**Danio rerio got1, Aspartate aminotransferase**

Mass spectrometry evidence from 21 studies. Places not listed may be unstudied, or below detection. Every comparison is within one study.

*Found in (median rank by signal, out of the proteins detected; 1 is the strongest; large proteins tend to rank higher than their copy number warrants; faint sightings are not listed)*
PAC2 cells [#43 of 6400 (1 study)]
heart [#34 of 1200 (1 study)]
ventricle [#80 of 5000 (1 study)]
atrium [#88 of 5300 (1 study)]
heart ventricle [#41 of 440 (1 study)]
eye [#95 of 1700 (2 studies, 94 to 96)]
liver [#180 of 3000 (2 studies, 150 to 210)]
tectum and habenula [#96 of 720 (1 study)]
heart atrium [#100 of 830 (1 study)]
medulla oblongata [#110 of 580 (1 study)]
telencephalon [#120 of 700 (1 study)]
larval trunk [#460 of 5700 (1 study)]
embryo [#360 of 1500 (3 studies, 190 to 1300)]
gastrointestinal tract [#520 of 1700 (1 study)]
gut [#310 of 480 (1 study)]
testis [#480 of 1100 (1 study)]
sperm [#1100 of 4700 (1 study)]
endothelial cells [#780 of 2000 (1 study)]

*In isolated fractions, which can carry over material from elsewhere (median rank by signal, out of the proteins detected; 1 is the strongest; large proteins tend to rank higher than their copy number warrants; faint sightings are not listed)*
lens, cortex [#160 of 1600 (1 study)]
lens, nucleus [#220 of 1500 (1 study)]
retina photoreceptors, outer segments [#180 of 1000 (1 study)]
brain, myelin [#130 of 480 (1 study)]

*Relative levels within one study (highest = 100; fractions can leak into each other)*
fractions of heart ventricle: whole 100, half-decellularized extracellular matrix 29, decellularized extracellular matrix 23

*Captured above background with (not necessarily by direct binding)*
BONCAT (DBCO-agarose click) pull-downs from whole zebrafish larvae; AHA-labeled (12 h, day) vs unlabeled control: 4.1× (n=3)